# Polar metabolites in human tibial bone before and after outdoor decomposition to skeleton

Cortical bone was cut from the anterior midshaft tibia of female body donors while the bodies were still fresh, after a few days in cold storage. The same bodies were then left to decompose outdoors at a human taphonomy facility, some in open pits and some buried in soil. Bone was sampled again once the remains were fully skeletonised, between about seven months and nearly two and a half years later. Polar metabolites were extracted from the bone powder and profiled by hydrophilic-interaction LC-MS in positive ion mode.

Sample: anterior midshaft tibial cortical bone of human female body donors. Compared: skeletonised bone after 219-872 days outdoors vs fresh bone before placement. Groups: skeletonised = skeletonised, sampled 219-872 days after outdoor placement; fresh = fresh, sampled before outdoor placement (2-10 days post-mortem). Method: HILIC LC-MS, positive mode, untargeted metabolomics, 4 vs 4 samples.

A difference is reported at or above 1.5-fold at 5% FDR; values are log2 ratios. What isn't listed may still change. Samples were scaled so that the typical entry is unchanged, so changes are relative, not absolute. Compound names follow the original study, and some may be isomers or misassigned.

Of 77 compounds tested, 2 were higher and 6 lower in “skeletonised” than in “fresh”.

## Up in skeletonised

| compound | log2 fold change | q |
| --- | --- | --- |
| Palmitoyl ethanolamide | +4.9 | 0.01 |
| Stachydrine | +4.6 | 0.005 |

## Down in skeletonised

| metabolite | log2 fold change | q |
| --- | --- | --- |
| Creatine | -6.7 | 0.001 |
| 6-Methylnicotinamide | -5.7 | 0.001 |
| Taurine | -4.5 | 0.01 |
| Creatinine | -4.2 | 0.01 |
| Hypoxanthine | -3.7 | 0.01 |
| Phenylacetylglutamine | -2.6 | 0.04 |

Creatine, creatinine, taurine and hypoxanthine are all much lower in skeletonised bone. These are typical of recently dead tissue, where hypoxanthine builds up from ATP breakdown. Among the gains, stachydrine is a plant osmolyte that may come from soil, vegetation or diet, and intervals and burial conditions differed between bodies.